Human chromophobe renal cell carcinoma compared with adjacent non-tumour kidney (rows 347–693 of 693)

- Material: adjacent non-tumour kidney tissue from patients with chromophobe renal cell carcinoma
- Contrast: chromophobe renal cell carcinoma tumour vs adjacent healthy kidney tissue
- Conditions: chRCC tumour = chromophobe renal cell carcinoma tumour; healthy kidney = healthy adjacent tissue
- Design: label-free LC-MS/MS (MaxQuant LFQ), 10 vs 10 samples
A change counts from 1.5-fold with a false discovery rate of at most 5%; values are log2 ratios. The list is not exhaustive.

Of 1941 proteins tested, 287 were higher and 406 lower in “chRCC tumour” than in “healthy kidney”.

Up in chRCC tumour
- DNM1L (Dynamin-1-like protein)  +1.3, 8/9 agree
- NAPG (Gamma-soluble NSF attachment protein)  +1.3, 6/7 agree
- RHOG (Rho-related GTP-binding protein RhoG)  +1.3, 4/4 agree
- SRI (Sorcin)  +1.3, 9/10 agree
- PRKAB1 (5'-AMP-activated protein kinase subunit beta-1)  +1.3, 6/6 agree
- PRKAA1 (5'-AMP-activated protein kinase catalytic subunit alpha-1)  +1.3, 4/4 agree
- MKKS (Alternative protein MKKS)  +1.3, 7/7 agree
- SCAMP1 (Secretory carrier-associated membrane protein 1)  +1.3, 7/8 agree
- RALA/RALB (Ras-related protein Ral-A)  +1.3, 10/10 agree
- SEC24B (Protein transport protein Sec24B)  +1.3, 3/3 agree
- LAMP1 (Lysosome-associated membrane glycoprotein 1)  +1.3, 9/10 agree
- HSD11B2 (11-beta-hydroxysteroid dehydrogenase type 2)  +1.3, 8/9 agree
- NAPA (Alpha-soluble NSF attachment protein)  +1.3, 10/10 agree
- SYNE2 (Nesprin-2)  +1.3, 7/7 agree
- NNT (NAD(P) transhydrogenase, mitochondrial)  +1.2, 10/10 agree
- HSPH1 (Heat shock protein 105 kDa)  +1.2, 5/5 agree
- DGLUCY (D-glutamate cyclase, mitochondrial)  +1.2, 8/9 agree
- KCTD12 (BTB/POZ domain-containing protein KCTD12)  +1.2, 8/10 agree
- GNA11 (Guanine nucleotide-binding protein subunit alpha-11)  +1.2, 9/10 agree
- HSPB1 (Heat shock protein beta-1)  +1.2, 9/10 agree
- CAPNS1 (Calpain small subunit 1)  +1.2, 8/10 agree
- LAMTOR1 (Ragulator complex protein LAMTOR1)  +1.2, 5/5 agree
- CDH1 (Cadherin-1)  +1.2, 9/9 agree
- PPIF (Peptidyl-prolyl cis-trans isomerase F, mitochondrial)  +1.2, 7/7 agree
- RAB7A (Ras-related protein Rab-7a)  +1.2, 10/10 agree
- GSPT1 (Eukaryotic peptide chain release factor GTP-binding subunit ERF3A)  +1.2, 5/5 agree
- DUT (Deoxyuridine 5'-triphosphate nucleotidohydrolase, mitochondrial)  +1.1, 8/8 agree
- YARS1 (Tyrosine--tRNA ligase, cytoplasmic)  +1.1, 8/8 agree
- CAPN2 (Calpain-2 catalytic subunit)  +1.1, 9/10 agree
- GSN (Gelsolin)  +1.1, 8/10 agree
- DNAJB1 (DnaJ homolog subfamily B member 1)  +1.1, 7/7 agree
- IMPA1 (Inositol monophosphatase 1)  +1.1, 9/9 agree
- TMED2 (Transmembrane emp24 domain-containing protein 2)  +1.1, 6/6 agree
- TIMM8A (Mitochondrial import inner membrane translocase subunit Tim8 A)  +1.1, 6/6 agree
- WDR1 (WD repeat-containing protein 1)  +1.1, 10/10 agree
- CS (Citrate synthase, mitochondrial)  +1.1, 10/10 agree
- BDH1 (D-beta-hydroxybutyrate dehydrogenase, mitochondrial)  +1.1, 8/9 agree
- VDAC1 (Non-selective voltage-gated ion channel VDAC1)  +1.1, 10/10 agree
- RAB1B (Ras-related protein Rab-1B)  +1.1, 9/10 agree
- MIF (Macrophage migration inhibitory factor)  +1.1, 8/10 agree
- LAMTOR3 (Ragulator complex protein LAMTOR3)  +1.1, 4/4 agree
- DLAT (Dihydrolipoyllysine-residue acetyltransferase component of pyruvate dehydrogenase complex, mitochondrial)  +1.1, 10/10 agree
- RAB6A/RAB6B (Ras-related protein Rab-6A)  +1.1, 9/9 agree
- SYNJ2BP-COX16 (Cytochrome c oxidase assembly protein COX16 homolog, mitochondrial)  +1.1, 8/8 agree
- MVP (Major vault protein)  +1.1, 8/10 agree
- ARL6IP5 (PRA1 family protein 3)  +1.1, 6/6 agree
- PSME2 (Proteasome activator complex subunit 2)  +1.1, 10/10 agree
- TIMM44 (Mitochondrial import inner membrane translocase subunit TIM44)  +1.1, 5/5 agree
- GDI1 (Rab GDP dissociation inhibitor alpha)  +1.1, 9/10 agree
- PDHX (Pyruvate dehydrogenase protein X component, mitochondrial)  +1.1, 9/9 agree
- PPP5C (Serine/threonine-protein phosphatase 5)  +1.0, 6/7 agree
- CAPN1 (Calpain-1 catalytic subunit)  +1.0, 8/10 agree
- HINT3 (Adenosine 5'-monophosphoramidase HINT3)  +1.0, 5/5 agree
- LYPLA1 (Acyl-protein thioesterase 1)  +1.0, 9/10 agree
- TFG (Protein TFG)  +1.0, 9/9 agree
- ATP6V1B1 (V-type proton ATPase subunit B, kidney isoform)  +1.0, 10/10 agree
- APMAP (Adipocyte plasma membrane-associated protein)  +1.0, 9/10 agree
- PALM2AKAP2 (PALM2-AKAP2 fusion protein)  +1.0, 7/7 agree
- BAG3 (BAG family molecular chaperone regulator 3)  +1.0, 6/6 agree
- APOOL (MICOS complex subunit MIC27)  +1.0, 7/7 agree
- TPD52 (Tumor protein D52)  +1.0, 8/8 agree
- PSMD10 (26S proteasome non-ATPase regulatory subunit 10)  +1.0, 4/4 agree
- RAB5A (Ras-related protein Rab-5A)  +1.0, 6/7 agree
- USP14 (Ubiquitin carboxyl-terminal hydrolase 14)  +1.0, 9/10 agree
- TXNL1 (Thioredoxin-like protein 1)  +1.0, 7/10 agree
- GPX1 (Glutathione peroxidase 1)  +1.0, 10/10 agree
- SLC25A12 (Electrogenic aspartate/glutamate antiporter SLC25A12, mitochondrial)  +1.0, 8/9 agree
- USO1 (General vesicular transport factor p115)  +1.0, 9/10 agree
- SLC25A5 (ADP/ATP translocase 2)  +1.0, 10/10 agree
- CD59 (CD59 glycoprotein)  +1.0, 5/7 agree
- TIMM13 (Mitochondrial import inner membrane translocase subunit Tim13)  +1.0, 7/8 agree
- PAFAH1B2 (Platelet-activating factor acetylhydrolase IB subunit alpha2)  +1.0, 9/10 agree
- TOLLIP (Toll-interacting protein)  +0.9, 8/9 agree
- G6PD (Glucose-6-phosphate 1-dehydrogenase)  +0.9, 6/8 agree
- EIF1/EIF1B (Eukaryotic translation initiation factor 1)  +0.9, 5/5 agree
- PSMD9 (26S proteasome non-ATPase regulatory subunit 9)  +0.9, 7/7 agree
- SLC25A3 (Solute carrier family 25 member 3)  +0.9, 10/10 agree
- SH3BGRL (Adapter SH3BGRL)  +0.9, 10/10 agree
- PSME1 (Proteasome activator complex subunit 1)  +0.9, 10/10 agree
- ME2 (NAD-dependent malic enzyme, mitochondrial)  +0.9, 9/10 agree
- LDHA (L-lactate dehydrogenase A chain)  +0.9, 10/10 agree
- MTPN (Myotrophin)  +0.9, 9/10 agree
- STIP1 (Stress-induced-phosphoprotein 1)  +0.9, 10/10 agree
- GARS1 (Glycine--tRNA ligase)  +0.9, 7/8 agree
- RAD23A (UV excision repair protein RAD23 homolog A)  +0.9, 5/5 agree
- OGDHL (2-oxoglutarate dehydrogenase-like, mitochondrial)  +0.9, 9/9 agree
- COX7A1 (Cytochrome c oxidase subunit 7A1, mitochondrial)  +0.9, 9/9 agree
- DMTN (Dematin)  +0.9, 6/7 agree
- PRDX5 (Peroxiredoxin-5, mitochondrial)  +0.9, 8/10 agree
- PTGES2 (Prostaglandin E synthase 2)  +0.9, 8/9 agree
- MAVS (Mitochondrial antiviral-signaling protein)  +0.9, 7/7 agree
- HUWE1 (E3 ubiquitin-protein ligase HUWE1)  +0.9, 6/7 agree
- ATG3 (Ubiquitin-like-conjugating enzyme ATG3)  +0.9, 5/6 agree
- PMPCB (Mitochondrial-processing peptidase subunit beta)  +0.9, 9/9 agree
- TSFM (Elongation factor Ts, mitochondrial)  +0.9, 8/9 agree
- VDAC3 (Non-selective voltage-gated ion channel VDAC3)  +0.9, 9/10 agree
- AHCYL2 (Adenosylhomocysteinase 3)  +0.8, 9/10 agree
- ATP6V1H (V-type proton ATPase subunit H)  +0.8, 9/9 agree
- UBE2V1 (Ubiquitin-conjugating enzyme E2 variant 1)  +0.8, 9/10 agree
- PTGR2 (Prostaglandin reductase 2)  +0.8, 8/9 agree
- PLIN3 (Perilipin-3)  +0.8, 8/9 agree
- CDC37 (Hsp90 co-chaperone Cdc37)  +0.8, 8/9 agree
- SERPINB1 (Leukocyte elastase inhibitor)  +0.8, 8/10 agree
- HARS1 (Histidine--tRNA ligase, cytoplasmic)  +0.8, 9/9 agree
- IQGAP1 (Ras GTPase-activating-like protein IQGAP1)  +0.8, 9/10 agree
- HSPA9 (Stress-70 protein, mitochondrial)  +0.8, 7/10 agree
- GAA (Lysosomal alpha-glucosidase)  +0.8, 8/9 agree
- IPO5 (Importin-5)  +0.8, 9/10 agree
- PLS3 (Plastin-3)  +0.8, 9/10 agree
- GLRX5 (Glutaredoxin-related protein 5, mitochondrial)  +0.8, 9/9 agree
- NUTF2 (Nuclear transport factor 2)  +0.8, 8/10 agree
- UBE2M (NEDD8-conjugating enzyme Ubc12)  +0.8, 5/5 agree
- HSD17B4 (Peroxisomal multifunctional enzyme type 2)  +0.8, 10/10 agree
- APRT (Adenine phosphoribosyltransferase)  +0.8, 10/10 agree
- PDAP1 (28 kDa heat- and acid-stable phosphoprotein)  +0.8, 6/6 agree
- SCO2 (Protein SCO2 homolog, mitochondrial)  +0.8, 5/5 agree
- SKP1 (S-phase kinase-associated protein 1)  +0.8, 8/9 agree
- STOM (Stomatin)  +0.7, 8/8 agree
- PPIA (Peptidyl-prolyl cis-trans isomerase A)  +0.7, 10/10 agree
- AFG3L2 (Mitochondrial inner membrane m-AAA protease component AFG3L2)  +0.7, 9/10 agree
- TMED9 (Transmembrane emp24 domain-containing protein 9)  +0.7, 9/9 agree
- GSTK1 (Glutathione S-transferase kappa 1)  +0.7, 8/10 agree
- ARF4 (ADP-ribosylation factor 4)  +0.7, 9/10 agree
- OCIAD1 (OCIA domain-containing protein 1)  +0.7, 9/10 agree
- DNAJA3 (DnaJ homolog subfamily A member 3, mitochondrial)  +0.7, 7/8 agree
- APEH (Acylamino-acid-releasing enzyme)  +0.7, 9/10 agree
- RAB8A (Ras-related protein Rab-8A)  +0.7, 9/9 agree
- ATP6V1A (V-type proton ATPase catalytic subunit A)  +0.7, 10/10 agree
- ACSL1 (Long-chain-fatty-acid--CoA ligase 1)  +0.7, 9/10 agree
- GOT2 (Aspartate aminotransferase, mitochondrial)  +0.7, 8/10 agree
- UBE2N/UBE2NL (Ubiquitin-conjugating enzyme E2 N)  +0.7, 10/10 agree
- SLC25A4 (ADP/ATP translocase 1)  +0.7, 10/10 agree
- EIF2S1 (Eukaryotic translation initiation factor 2 subunit 1)  +0.7, 10/10 agree
- UBE2I (SUMO-conjugating enzyme UBC9)  +0.7, 8/10 agree
- PDCD6IP (Programmed cell death 6-interacting protein)  +0.7, 9/10 agree
- COPZ1 (Coatomer subunit zeta-1)  +0.7, 6/7 agree
- ATP6V1E1 (V-type proton ATPase subunit E 1)  +0.7, 9/10 agree
- MYH9 (Myosin-9)  +0.7, 9/10 agree
- DPP3 (Dipeptidyl peptidase 3)  +0.7, 9/9 agree
- ELOC (Elongin-C)  +0.7, 7/8 agree
- TSG101 (Tumor susceptibility gene 101 protein)  +0.7, 6/8 agree
- NSFL1C (NSFL1 cofactor p47)  +0.7, 9/10 agree
- MESD (LRP chaperone MESD)  +0.7, 6/7 agree
- IST1 (IST1 homolog)  +0.7, 9/10 agree
- BANF1 (Barrier-to-autointegration factor)  +0.7, 9/10 agree
- PMPCA (Mitochondrial-processing peptidase subunit alpha)  +0.7, 7/9 agree
- GMPPB (Mannose-1-phosphate guanylyltransferase catalytic subunit beta)  +0.6, 6/7 agree
- PPA2 (Inorganic pyrophosphatase 2, mitochondrial)  +0.6, 9/10 agree
- NDRG1 (Protein NDRG1)  +0.6, 9/10 agree
- PAICS (Bifunctional phosphoribosylaminoimidazole carboxylase/phosphoribosylaminoimidazole succinocarboxamide synthetase)  +0.6, 9/9 agree
- TMPO (Lamina-associated polypeptide 2, isoforms beta/gamma)  +0.6, 7/9 agree
- PCNP (PEST proteolytic signal-containing nuclear protein)  +0.6, 6/6 agree
- CHCHD2/CHCHD2P9 (Coiled-coil-helix-coiled-coil-helix domain-containing protein 2)  +0.6, 6/6 agree
- PRKRA (Interferon-inducible double-stranded RNA-dependent protein kinase activator A)  +0.6, 6/6 agree
- CFL1 (Cofilin-1)  +0.6, 10/10 agree
- TMED10 (Transmembrane emp24 domain-containing protein 10)  +0.6, 9/10 agree
- UBE2K (Ubiquitin-conjugating enzyme E2 K)  +0.6, 8/9 agree

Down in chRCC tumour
- FARP1 (FERM, ARHGEF and pleckstrin domain-containing protein 1)  -2.0, 10/10 agree
- HGD (Homogentisate 1,2-dioxygenase)  -2.0, 4/4 agree
- BASP1 (Brain acid soluble protein 1)  -2.0, 8/9 agree
- COL4A1 (Collagen alpha-1(IV) chain)  -1.9, 7/7 agree
- ACAA2 (3-ketoacyl-CoA thiolase, mitochondrial)  -1.9, 10/10 agree
- ACLY (ATP-citrate synthase)  -1.9, 6/6 agree
- ECH1 (Delta(3,5)-Delta(2,4)-dienoyl-CoA isomerase, mitochondrial)  -1.9, 10/10 agree
- ALAD (Delta-aminolevulinic acid dehydratase)  -1.9, 8/8 agree
- AKR7A2 (Aflatoxin B1 aldehyde reductase member 2)  -1.9, 10/10 agree
- RDX (Radixin)  -1.9, 9/9 agree
- COX7A2L (Cytochrome c oxidase subunit 7A2-like, mitochondrial)  -1.9, 7/7 agree
- NDUFB3 (NADH dehydrogenase [ubiquinone] 1 beta subcomplex subunit 3)  -1.9, 7/7 agree
- COL4A2 (Collagen alpha-2(IV) chain)  -1.9, 9/9 agree
- HSD17B10 (3-hydroxyacyl-CoA dehydrogenase type-2)  -1.9, 10/10 agree
- NDUFS1 (NADH-ubiquinone oxidoreductase 75 kDa subunit, mitochondrial)  -1.9, 10/10 agree
- NDUFV2 (NADH dehydrogenase [ubiquinone] flavoprotein 2, mitochondrial)  -1.8, 10/10 agree
- UCHL1 (Ubiquitin carboxyl-terminal hydrolase isozyme L1)  -1.8, 8/9 agree
- DNPH1 (5-hydroxymethyl-dUMP N-hydrolase)  -1.8, 6/6 agree
- THY1 (Thy-1 membrane glycoprotein)  -1.8, 6/8 agree
- QDPR (Dihydropteridine reductase)  -1.8, 8/9 agree
- PCYOX1 (Prenylcysteine oxidase 1)  -1.8, 8/8 agree
- CSRP1 (Cysteine and glycine-rich protein 1)  -1.8, 7/10 agree
- GRHPR (Glyoxylate reductase/hydroxypyruvate reductase)  -1.7, 10/10 agree
- ACOT13 (Acyl-coenzyme A thioesterase 13)  -1.7, 8/9 agree
- CNDP2 (Cytosolic non-specific dipeptidase)  -1.7, 10/10 agree
- RENBP (N-acylglucosamine 2-epimerase)  -1.7, 6/6 agree
- TST (Thiosulfate sulfurtransferase)  -1.7, 7/8 agree
- SCP2 (Sterol carrier protein 2)  -1.7, 9/10 agree
- EPS8L2 (Epidermal growth factor receptor kinase substrate 8-like protein 2)  -1.7, 7/7 agree
- ALDH1L1 (Cytosolic 10-formyltetrahydrofolate dehydrogenase)  -1.7, 8/9 agree
- CYB5R1 (NADH-cytochrome b5 reductase 1)  -1.6, 9/9 agree
- MPST (3-mercaptopyruvate sulfurtransferase)  -1.6, 9/9 agree
- ADH1B/ADH1A (All-trans-retinol dehydrogenase [NAD(+)] ADH1B)  -1.6, 6/6 agree
- HDGF (Hepatoma-derived growth factor)  -1.6, 10/10 agree
- MSN (Moesin)  -1.6, 9/10 agree
- NDUFB7 (NADH dehydrogenase [ubiquinone] 1 beta subcomplex subunit 7)  -1.6, 5/6 agree
- HADH (Hydroxyacyl-coenzyme A dehydrogenase, mitochondrial)  -1.6, 10/10 agree
- ATP6V1B2 (V-type proton ATPase subunit B, brain isoform)  -1.6, 9/10 agree
- SUMF2 (Inactive C-alpha-formylglycine-generating enzyme 2)  -1.6, 6/6 agree
- CTSH (Pro-cathepsin H)  -1.6, 9/9 agree
- ALDH9A1 (4-trimethylaminobutyraldehyde dehydrogenase)  -1.6, 10/10 agree
- PRDX3 (Thioredoxin-dependent peroxide reductase, mitochondrial)  -1.6, 10/10 agree
- PDLIM1 (PDZ and LIM domain protein 1)  -1.6, 5/7 agree
- HSPA2 (Heat shock-related 70 kDa protein 2)  -1.6, 6/8 agree
- PNP (Purine nucleoside phosphorylase)  -1.5, 9/10 agree
- EHD4 (EH domain-containing protein 4)  -1.5, 9/9 agree
- HNMT (Histamine N-methyltransferase)  -1.5, 7/8 agree
- CRIP2 (Cysteine-rich protein 2)  -1.5, 9/9 agree
- AGRN (Agrin)  -1.5, 10/10 agree
- ASL (Argininosuccinate lyase)  -1.5, 7/8 agree
- SCRN2 (Secernin-2)  -1.5, 4/4 agree
- PTGR1 (Prostaglandin reductase 1)  -1.5, 9/10 agree
- AHCY (Adenosylhomocysteinase)  -1.5, 10/10 agree
- ANK3 (Ankyrin-3)  -1.4, 8/9 agree
- LPP (Lipoma-preferred partner)  -1.4, 9/10 agree
- RRAS (Ras-related protein R-Ras)  -1.4, 8/9 agree
- ILK (Scaffold protein ILK)  -1.4, 8/8 agree
- SYCE2 (Synaptonemal complex central element protein 2)  -1.4, 6/6 agree
- APOH (Beta-2-glycoprotein 1)  -1.4, 8/10 agree
- PFKL (ATP-dependent 6-phosphofructokinase, liver type)  -1.4, 10/10 agree
- ACSM3 (Acyl-coenzyme A synthetase ACSM3, mitochondrial)  -1.4, 5/5 agree
- AZGP1 (Zinc-alpha-2-glycoprotein)  -1.4, 9/10 agree
- LAMA5 (Laminin subunit alpha-5)  -1.4, 8/9 agree
- CNP (2',3'-cyclic-nucleotide 3'-phosphodiesterase)  -1.4, 6/6 agree
- NIPSNAP1 (Protein NipSnap homolog 1)  -1.4, 9/9 agree
- MCCC2 (Methylcrotonoyl-CoA carboxylase beta chain, mitochondrial)  -1.4, 9/9 agree
- ACO1 (Cytoplasmic aconitate hydratase)  -1.4, 9/10 agree
- ALDH5A1 (Succinate-semialdehyde dehydrogenase, mitochondrial)  -1.4, 8/8 agree
- ACADVL (Very long-chain specific acyl-CoA dehydrogenase, mitochondrial)  -1.4, 9/10 agree
- PRXL2A (Peroxiredoxin-like 2A)  -1.3, 7/7 agree
- LASP1 (LIM and SH3 domain protein 1)  -1.3, 9/10 agree
- PLPBP (Pyridoxal phosphate homeostasis protein)  -1.3, 8/8 agree
- CAVIN1 (Caveolae-associated protein 1)  -1.3, 4/4 agree
- EZR (Ezrin)  -1.3, 10/10 agree
- MTHFD1 (C-1-tetrahydrofolate synthase, cytoplasmic)  -1.3, 10/10 agree
- CTSZ (Cathepsin Z)  -1.3, 6/8 agree
- CPT2 (Carnitine O-palmitoyltransferase 2, mitochondrial)  -1.3, 9/10 agree
- VARS1 (Valine--tRNA ligase)  -1.3, 9/9 agree
- SUCLA2 (Succinate--CoA ligase [ADP-forming] subunit beta, mitochondrial)  -1.3, 9/9 agree
- SFXN3 (Sideroflexin-3)  -1.3, 4/4 agree
- EML4 (Echinoderm microtubule-associated protein-like 4)  -1.3, 4/4 agree
- SOD1 (Superoxide dismutase [Cu-Zn])  -1.3, 8/10 agree
- TPM4 (Tropomyosin alpha-4 chain)  -1.3, 7/10 agree
- GLUD1/GLUD2 (Glutamate dehydrogenase 1, mitochondrial)  -1.3, 9/10 agree
- PCCB (Propionyl-CoA carboxylase beta chain, mitochondrial)  -1.3, 9/10 agree
- NDUFA12 (NADH dehydrogenase [ubiquinone] 1 alpha subcomplex subunit 12)  -1.2, 6/6 agree
- PTER (N-acetyltaurine hydrolase)  -1.2, 8/8 agree
- PNPO (Pyridoxine-5'-phosphate oxidase)  -1.2, 7/7 agree
- DBT (Lipoamide acyltransferase component of branched-chain alpha-keto acid dehydrogenase complex, mitochondrial)  -1.2, 10/10 agree
- FERMT2 (Fermitin family homolog 2)  -1.2, 4/4 agree
- PEBP1 (Phosphatidylethanolamine-binding protein 1)  -1.2, 9/10 agree
- MT-CO3 (Cytochrome c oxidase subunit 3)  -1.2, 9/10 agree
- LACTB2 (Endoribonuclease LACTB2)  -1.2, 7/7 agree
- MT-CO1 (Cytochrome c oxidase subunit 1)  -1.2, 9/9 agree
- NDUFB1 (NADH dehydrogenase [ubiquinone] 1 beta subcomplex subunit 1)  -1.2, 5/5 agree
- NDUFB4 (NADH dehydrogenase [ubiquinone] 1 beta subcomplex subunit 4)  -1.1, 5/5 agree
- MCEE (Methylmalonyl-CoA epimerase, mitochondrial)  -1.1, 6/6 agree
- RSU1 (Ras suppressor protein 1)  -1.1, 7/7 agree
- GATD3 (Glutamine amidotransferase-like class 1 domain-containing protein 3, mitochondrial)  -1.1, 9/10 agree
- COASY (Bifunctional coenzyme A synthase)  -1.1, 9/9 agree
- NDUFA13 (NADH dehydrogenase [ubiquinone] 1 alpha subcomplex subunit 13)  -1.1, 9/9 agree
- PDIA6 (Protein disulfide-isomerase A6)  -1.1, 9/10 agree
- MMUT (Methylmalonyl-CoA mutase, mitochondrial)  -1.1, 8/8 agree
- COX7A2 (Cytochrome c oxidase subunit 7A2, mitochondrial)  -1.1, 8/8 agree
- HAGH (Hydroxyacylglutathione hydrolase, mitochondrial)  -1.1, 10/10 agree
- CARHSP1 (Calcium-regulated heat-stable protein 1)  -1.1, 4/4 agree
- TTR (Transthyretin)  -1.1, 9/10 agree
- AMT (Aminomethyltransferase, mitochondrial)  -1.1, 5/6 agree
- ERLIN2 (Erlin-2)  -1.1, 8/8 agree
- SUCLG1 (Succinate--CoA ligase [ADP/GDP-forming] subunit alpha, mitochondrial)  -1.1, 10/10 agree
- ITGB1 (Integrin beta-1)  -1.1, 9/10 agree
- PCCA (Propionyl-CoA carboxylase alpha chain, mitochondrial)  -1.1, 10/10 agree
- SERPINB6 (Serpin B6)  -1.1, 8/10 agree
- NAPRT (Nicotinate phosphoribosyltransferase)  -1.1, 5/5 agree
- CMPK1 (UMP-CMP kinase)  -1.1, 9/9 agree
- MT-CO2 (Cytochrome c oxidase subunit 2)  -1.1, 10/10 agree
- POR (NADPH--cytochrome P450 reductase)  -1.1, 6/7 agree
- ANXA6 (Annexin A6)  -1.1, 9/10 agree
- CBR4 (3-oxoacyl-[acyl-carrier-protein] reductase)  -1.0, 5/6 agree
- BCAM (Basal cell adhesion molecule)  -1.0, 8/9 agree
- SPTBN1 (Spectrin beta chain, non-erythrocytic 1)  -1.0, 9/10 agree
- HSD17B8 ((3R)-3-hydroxyacyl-CoA dehydrogenase)  -1.0, 8/8 agree
- NDUFB10 (NADH dehydrogenase [ubiquinone] 1 beta subcomplex subunit 10)  -1.0, 9/9 agree
- HSPG2 (Basement membrane-specific heparan sulfate proteoglycan core protein)  -1.0, 9/10 agree
- APOD (Apolipoprotein D)  -1.0, 9/10 agree
- SUCLG2 (Succinate--CoA ligase [GDP-forming] subunit beta, mitochondrial)  -1.0, 10/10 agree
- GSTT1 (Glutathione S-transferase theta-1)  -1.0, 5/6 agree
- ABHD14B (Putative protein-lysine deacylase ABHD14B)  -1.0, 9/10 agree
- MYO1C (Unconventional myosin-Ic)  -1.0, 9/9 agree
- ACAD8 (Isobutyryl-CoA dehydrogenase, mitochondrial)  -1.0, 7/7 agree
- MAOA (Amine oxidase [flavin-containing] A)  -1.0, 6/8 agree
- GCDH (Glutaryl-CoA dehydrogenase, mitochondrial)  -0.9, 7/7 agree
- DARS2 (Aspartate--tRNA ligase, mitochondrial)  -0.9, 6/6 agree
- TPM1 (Tropomyosin 1)  -0.9, 8/10 agree
- SLC25A13 (Electrogenic aspartate/glutamate antiporter SLC25A13, mitochondrial)  -0.9, 8/9 agree
- ITGA6 (Integrin alpha-6)  -0.9, 6/6 agree
- SCPEP1 (Retinoid-inducible serine carboxypeptidase)  -0.9, 6/8 agree
- ATP5MK (ATP synthase F(0) complex subunit k, mitochondrial)  -0.9, 9/9 agree
- COX6C (Cytochrome c oxidase subunit 6C)  -0.9, 7/8 agree
- SELENBP1 (Methanethiol oxidase)  -0.9, 9/10 agree
- SFXN1 (Sideroflexin-1)  -0.9, 7/8 agree
- PRDX1 (Peroxiredoxin-1)  -0.9, 9/10 agree
- LYPLAL1 (Lysophospholipase-like protein 1)  -0.9, 9/9 agree
- CLIC1 (Chloride intracellular channel protein 1)  -0.9, 9/10 agree
- NDUFA4 (Cytochrome c oxidase subunit NDUFA4)  -0.9, 10/10 agree
- BPNT1 (3'(2'),5'-bisphosphate nucleotidase 1)  -0.9, 7/8 agree
- NUDT5 (ADP-sugar pyrophosphatase)  -0.9, 8/9 agree
- TINAGL1 (Tubulointerstitial nephritis antigen-like)  -0.9, 7/8 agree
- DDAH2 (Putative hydrolase DDAH2)  -0.9, 9/9 agree
- TXN (Thioredoxin)  -0.9, 9/10 agree
- VCL (Vinculin)  -0.9, 9/10 agree
- ATP5PD (ATP synthase peripheral stalk subunit d, mitochondrial)  -0.9, 9/10 agree
- ENO1 (Alpha-enolase)  -0.9, 8/10 agree
- PCBD1 (Pterin-4-alpha-carbinolamine dehydratase)  -0.8, 9/10 agree
- PGRMC1 (Membrane-associated progesterone receptor component 1)  -0.8, 10/10 agree
- TXNDC5 (Thioredoxin domain-containing protein 5)  -0.8, 8/9 agree
- CSRP2 (Cysteine and glycine-rich protein 2)  -0.8, 5/7 agree
- NID1 (Nidogen-1)  -0.8, 8/10 agree
- AK2 (Adenylate kinase 2, mitochondrial)  -0.8, 8/10 agree
- CLTB (Clathrin light chain B)  -0.8, 7/7 agree
- TMOD3 (Tropomodulin-3)  -0.8, 8/9 agree
- CZIB (CXXC motif containing zinc binding protein)  -0.8, 6/6 agree
- AIFM1 (Apoptosis-inducing factor 1, mitochondrial)  -0.8, 9/10 agree
- NID2 (Nidogen-2)  -0.8, 7/9 agree
- TLN1 (Talin-1)  -0.8, 8/10 agree
- MTCH2 (Mitochondrial carrier homolog 2)  -0.8, 9/10 agree
- AP2B1 (AP-2 complex subunit beta)  -0.7, 9/9 agree
- MTX1 (Metaxin-1)  -0.7, 5/5 agree
- LMNA (Prelamin-A/C)  -0.7, 9/10 agree
- MRPS35 (Small ribosomal subunit protein mS35)  -0.7, 6/6 agree
- ATP5MF (ATP synthase F(0) complex subunit f, mitochondrial)  -0.7, 8/10 agree
- ATIC (Bifunctional purine biosynthesis protein ATIC)  -0.7, 10/10 agree
- MAT2A (S-adenosylmethionine synthase isoform type-2)  -0.7, 9/10 agree
- NDUFS3 (NADH dehydrogenase [ubiquinone] iron-sulfur protein 3, mitochondrial)  -0.7, 9/10 agree
- GLOD4 (Glyoxalase domain-containing protein 4)  -0.7, 8/10 agree
- GET3 (ATPase GET3)  -0.7, 7/9 agree
- TSN (Translin)  -0.7, 9/10 agree
- NDUFS2 (NADH dehydrogenase [ubiquinone] iron-sulfur protein 2, mitochondrial)  -0.7, 10/10 agree
- HMGB1/HMGB1P1 (High mobility group protein B1)  -0.7, 9/9 agree
- HSDL2 (Hydroxysteroid dehydrogenase-like protein 2)  -0.7, 8/9 agree
- ACTN4 (Alpha-actinin-4)  -0.7, 9/10 agree
- XRCC5 (X-ray repair cross-complementing protein 5)  -0.6, 10/10 agree
- FKBP2 (Peptidyl-prolyl cis-trans isomerase FKBP2)  -0.6, 8/8 agree
- SDHB (Succinate dehydrogenase [ubiquinone] iron-sulfur subunit, mitochondrial)  -0.6, 9/10 agree
- MPI (Mannose-6-phosphate isomerase)  -0.6, 7/9 agree
- HNRNPA3 (Heterogeneous nuclear ribonucleoprotein A3)  -0.6, 9/10 agree
- TUBA1C (Tubulin alpha-1C chain)  -0.6, 9/9 agree
- NCL (Nucleolin)  -0.6, 10/10 agree
- LRPPRC (Leucine-rich PPR motif-containing protein, mitochondrial)  -0.6, 10/10 agree
- SDHA (Succinate dehydrogenase [ubiquinone] flavoprotein subunit, mitochondrial)  -0.6, 9/10 agree